## Cell-surface proteins captured by surface biotinylation in normoxic human U87MG glioma cells [1-231 of 462]

Human U87MG glioma cells grown in serum-containing medium at normal oxygen were chilled on ice and labelled with a membrane-impermeable biotin that is attached through a cleavable disulfide bond. Biotinylated proteins were then captured on streptavidin. In the background capture, the same labelling was followed by stripping of surface biotin with the reducing agent MesNa before lysis, so proteins that bind the streptavidin column nonspecifically remain.

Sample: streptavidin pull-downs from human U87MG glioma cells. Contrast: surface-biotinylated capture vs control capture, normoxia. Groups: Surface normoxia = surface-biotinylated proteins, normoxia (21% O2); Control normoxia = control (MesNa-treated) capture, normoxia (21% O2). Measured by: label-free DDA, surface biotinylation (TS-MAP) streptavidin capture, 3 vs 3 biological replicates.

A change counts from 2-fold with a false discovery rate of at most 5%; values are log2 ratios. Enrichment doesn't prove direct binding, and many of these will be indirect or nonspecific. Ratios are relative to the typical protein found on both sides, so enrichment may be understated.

Of 1564 proteins compared, 462 were enriched.

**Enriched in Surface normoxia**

| gene name | log2 fold change | same direction in | q |
| --- | --- | --- | --- |
| ITGB1 | +9.6 | 3/3 | 2e-05 |
| CD44 | +9.3 | 3/3 | 3e-08 |
| DCBLD2 | +8.3 | 3/3 | 2e-07 |
| SLC4A2 | +7.0 | 3/3 | 1e-06 |
| CD70 | +6.6 | 3/3 | 1e-06 |
| PTGFRN | +6.5 | 3/3 | 2e-07 |
| HLA-DRB1 | +6.4 | 3/3 | 2e-07 |
| LGALS1 | +6.4 | 3/3 | 5e-09 |
| B2M | +6.1 | 3/3 | 1e-06 |
| ITGA3 | +6.0 | 3/3 | 8e-07 |
| LDLR | +5.8 | 3/3 | 1e-06 |
| BCAS3 | +5.6 | 3/3 | 9e-06 |
| CTNNB1 | +5.5 | 3/3 | 3e-07 |
| ATP1B3 | +5.2 | 3/3 | 9e-07 |
| ADAM9 | +5.2 | 3/3 | 3e-07 |
| MCAM | +4.9 | 3/3 | 5e-06 |
| HLA-C | +4.8 | 3/3 | 4e-08 |
| LRP1 | +4.6 | 3/3 | 9e-07 |
| SLC30A1 | +4.6 | 3/3 | 5e-06 |
| MYO1B | +4.6 | 3/3 | 3e-06 |
| NRP2 | +4.5 | 3/3 | 3e-05 |
| PRKCSH | +4.5 | 3/3 | 0.0001 |
| ATP1B1 | +4.5 | 3/3 | 1e-06 |
| AXL | +4.4 | 3/3 | 6e-07 |
| CKAP4 | +4.4 | 3/3 | 1e-07 |
| PLXNB2 | +4.4 | 3/3 | 0.0004 |
| NT5E | +4.3 | 3/3 | 3e-05 |
| PTPRK | +4.3 | 3/3 | 0.0001 |
| HLA-A | +4.3 | 3/3 | 2e-06 |
| SMC1A | +4.2 | 3/3 | 0.0001 |
| NEDD4 | +4.1 | 3/3 | 1e-05 |
| LGALS3 | +4.1 | 3/3 | 0.0005 |
| SLC3A2 | +4.1 | 3/3 | 6e-08 |
| LRRC15 | +4.0 | 3/3 | 3e-06 |
| CSPG4 | +4.0 | 3/3 | 8e-06 |
| MMP14 | +4.0 | 3/3 | 0.0001 |
| NOTCH2 | +3.9 | 3/3 | 1e-05 |
| PES1 | +3.8 | 3/3 | 1e-05 |
| EGFR | +3.8 | 3/3 | 2e-06 |
| ECE1 | +3.7 | 3/3 | 0.009 |
| SMC4 | +3.7 | 3/3 | 0.0005 |
| RPL4 | +3.7 | 3/3 | 2e-05 |
| SLC35E1 | +3.7 | 3/3 | 8e-05 |
| TRIP12 | +3.6 | 3/3 | 1e-05 |
| CALR | +3.5 | 3/3 | 0.0002 |
| RPL18A | +3.5 | 3/3 | 2e-07 |
| MYO1C | +3.5 | 3/3 | 1e-05 |
| STT3A | +3.4 | 3/3 | 2e-05 |
| CDH2 | +3.4 | 3/3 | 6e-05 |
| ACTN4 | +3.4 | 3/3 | 0.0004 |
| MYO1E | +3.4 | 3/3 | 9e-05 |
| PCDHGC3 | +3.4 | 3/3 | 0.0001 |
| ATP1A3 | +3.4 | 3/3 | 3e-05 |
| ATP1A1 | +3.4 | 3/3 | 1e-07 |
| CORO1C | +3.3 | 3/3 | 4e-05 |
| PRKDC | +3.3 | 3/3 | 1e-07 |
| HLA-B | +3.3 | 3/3 | 6e-05 |
| RPL7 | +3.3 | 3/3 | 2e-07 |
| RSL1D1 | +3.3 | 3/3 | 0.0004 |
| ACLY | +3.3 | 3/3 | 4e-08 |
| ECHS1 | +3.1 | 3/3 | 5e-05 |
| MKI67 | +3.1 | 3/3 | 0.0003 |
| SIRPA | +3.1 | 3/3 | 0.0004 |
| RAD50 | +3.1 | 3/3 | 0.004 |
| TFPI2 | +3.1 | 3/3 | 3e-07 |
| RPL3 | +3.0 | 3/3 | 2e-07 |
| TPM4 | +3.0 | 3/3 | 0.0002 |
| PAK4 | +3.0 | 3/3 | 7e-05 |
| ITGB5 | +3.0 | 3/3 | 8e-05 |
| ALDOA | +3.0 | 3/3 | 5e-06 |
| TECR | +3.0 | 3/3 | 0.0003 |
| IGF2R | +3.0 | 3/3 | 0.0001 |
| HUWE1 | +3.0 | 3/3 | 0.004 |
| POLDIP2 | +3.0 | 3/3 | 0.002 |
| PDGFRB | +2.9 | 3/3 | 0.0002 |
| ATG9A | +2.9 | 3/3 | 0.0004 |
| KIRREL1 | +2.9 | 3/3 | 0.006 |
| EIF3L | +2.9 | 3/3 | 0.001 |
| RPL32 | +2.9 | 3/3 | 0.0001 |
| EPHA2 | +2.8 | 3/3 | 0.0002 |
| EPDR1 | +2.8 | 3/3 | 6e-06 |
| ASCC3 | +2.8 | 3/3 | 0.0002 |
| RPS9 | +2.8 | 3/3 | 3e-05 |
| SF3B1 | +2.8 | 3/3 | 2e-05 |
| AIMP1 | +2.8 | 3/3 | 3e-06 |
| MAP4K4 | +2.8 | 3/3 | 0.0008 |
| RPS8 | +2.7 | 3/3 | 5e-08 |
| NAGK | +2.7 | 3/3 | 4e-05 |
| COPA | +2.7 | 3/3 | 4e-07 |
| TPI1 | +2.7 | 3/3 | 7e-05 |
| CHD4 | +2.7 | 3/3 | 0.0005 |
| PDS5A | +2.7 | 3/3 | 0.01 |
| DDX54 | +2.7 | 3/3 | 0.002 |
| RPL7A | +2.6 | 3/3 | 3e-07 |
| ARHGEF1 | +2.6 | 3/3 | 0.0002 |
| IARS1 | +2.6 | 3/3 | 0.0002 |
| DYNC1H1 | +2.6 | 3/3 | 9e-07 |
| RANBP2 | +2.6 | 3/3 | 0.004 |
| SSBP1 | +2.6 | 3/3 | 0.0001 |
| FTSJ3 | +2.6 | 3/3 | 6e-05 |
| VCP | +2.5 | 3/3 | 4e-05 |
| TUBGCP2 | +2.5 | 3/3 | 0.0003 |
| ERLIN1 | +2.5 | 3/3 | 8e-06 |
| HFE | +2.5 | 3/3 | 0.006 |
| COTL1 | +2.5 | 3/3 | 0.0002 |
| HIP1 | +2.5 | 3/3 | 7e-05 |
| SLC1A5 | +2.5 | 3/3 | 3e-06 |
| RPL18 | +2.5 | 3/3 | 0.006 |
| SAMHD1 | +2.5 | 3/3 | 0.0003 |
| CAD | +2.4 | 3/3 | 8e-06 |
| ATP2B1 | +2.4 | 3/3 | 0.0002 |
| ARHGEF2 | +2.4 | 3/3 | 1e-06 |
| DHCR7 | +2.4 | 3/3 | 0.002 |
| ABHD11 | +2.4 | 3/3 | 0.0002 |
| AP3D1 | +2.4 | 3/3 | 0.03 |
| HBS1L | +2.3 | 3/3 | 2e-05 |

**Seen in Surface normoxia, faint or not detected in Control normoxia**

| symbol | replicates detected |
| --- | --- |
| CD151 | 3/3 |
| ITGAV | 3/3 |
| BSG | 3/3 |
| NECTIN2 | 3/3 |
| NCSTN | 3/3 |
| CD59 | 3/3 |
| NPTN | 3/3 |
| GLIPR1 | 3/3 |
| ANO6 | 3/3 |
| SEMA7A | 3/3 |
| TMEM237 | 3/3 |
| CA9 | 3/3 |
| DST | 3/3 |
| DDR2 | 3/3 |
| CLMP | 3/3 |
| F11R | 3/3 |
| SLC4A7 | 3/3 |
| LAMP1 | 3/3 |
| EFNB2 | 3/3 |
| SDC4 | 3/3 |
| TMEM30A | 3/3 |
| DNPEP | 3/3 |
| PIEZO1 | 3/3 |
| SLC7A1 | 3/3 |
| RELL1 | 3/3 |
| MME | 3/3 |
| PDIA4 | 3/3 |
| ABCC1 | 3/3 |
| MYO5A | 3/3 |
| LRRC8A | 3/3 |
| FN3KRP | 3/3 |
| FAM234A | 3/3 |
| TMEM132A | 3/3 |
| MRC2 | 3/3 |
| DHX30 | 3/3 |
| LRRC8E | 3/3 |
| SLC12A2 | 3/3 |
| DAG1 | 3/3 |
| ENG | 3/3 |
| JAM3 | 3/3 |
| ROBO1 | 3/3 |
| PCDHB9 | 3/3 |
| JAM2 | 3/3 |
| LRP8 | 3/3 |
| RAD21 | 3/3 |
| GGT3P | 3/3 |
| TNFRSF10B | 3/3 |
| VCL | 3/3 |
| APOE | 3/3 |
| CAMK2G | 3/3 |
| IL6ST | 3/3 |
| ABCC4 | 3/3 |
| SLC44A1 | 3/3 |
| MYO9B | 3/3 |
| RPS24 | 3/3 |
| ERLIN2 | 3/3 |
| ADAM10 | 3/3 |
| CIRBP | 3/3 |
| GREM1 | 3/3 |
| SLC5A3 | 3/3 |
| DDX52 | 3/3 |
| SLC6A6 | 3/3 |
| MYBBP1A | 3/3 |
| NUP205 | 3/3 |
| SLC5A6 | 3/3 |
| PPP2R2A | 3/3 |
| SEZ6L2 | 3/3 |
| SDC1 | 3/3 |
| TMEM9B | 3/3 |
| DDX20 | 3/3 |
| TMEM63B | 3/3 |
| ZNF326 | 3/3 |
| NAT10 | 3/3 |
| NPC1 | 3/3 |
| PLAUR | 3/3 |
| UBE3C | 3/3 |
| VASN | 3/3 |
| DHX29 | 3/3 |
| DSG2 | 3/3 |
| RPS19 | 3/3 |
| TMEM120A | 3/3 |
| MTCH2 | 3/3 |
| FLOT1 | 3/3 |
| SLC19A1 | 3/3 |
| PTPRE | 3/3 |
| WASHC4 | 3/3 |
| RPAP1 | 3/3 |
| LMF2 | 3/3 |
| SLC9A1 | 3/3 |
| GNL3 | 3/3 |
| ITCH | 3/3 |
| CACNA2D1 | 3/3 |
| RFC2 | 3/3 |
| CRKL | 3/3 |
| FTH1 | 3/3 |
| YWHAZ | 3/3 |
| SEMA4B | 3/3 |
| CLDN12 | 3/3 |
| EIF4B | 3/3 |
| HSPA4 | 3/3 |
| CD47 | 3/3 |
| AMFR | 3/3 |
| MYCBP2 | 3/3 |
| BAZ1B | 3/3 |
| MDH2 | 3/3 |
| DDX24 | 3/3 |
| MYADM | 3/3 |
| H1-3 | 3/3 |
| DOCK10 | 3/3 |
| VLDLR | 3/3 |
| TFB1M | 3/3 |
| DDX56 | 3/3 |
| NMD3 | 3/3 |
| TTYH3 | 3/3 |
| NUP85 | 3/3 |

Integrin beta-1 and CD44 lead the enrichment, followed by other adhesion and transport proteins and by antigen-presentation molecules such as HLA-DRB1, HLA-C and beta-2-microglobulin. Tetraspanin CD151, basigin and integrin alpha-V were not detected in the background capture. Fold values measure enrichment over a near-empty background, not how abundant each protein is on the cell.